== Danio rerio xrcc5 – X-ray repair cross-complementing protein 5 ==

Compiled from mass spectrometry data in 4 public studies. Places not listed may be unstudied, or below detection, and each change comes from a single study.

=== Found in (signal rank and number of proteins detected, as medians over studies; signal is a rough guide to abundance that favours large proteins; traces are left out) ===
- embryo — #1200 of 3800 (1 study)
- PAC2 cells — #2500 of 6400 (1 study)
- liver — #2900 of 5200 (1 study)
- larval trunk — #3400 of 5700 (1 study)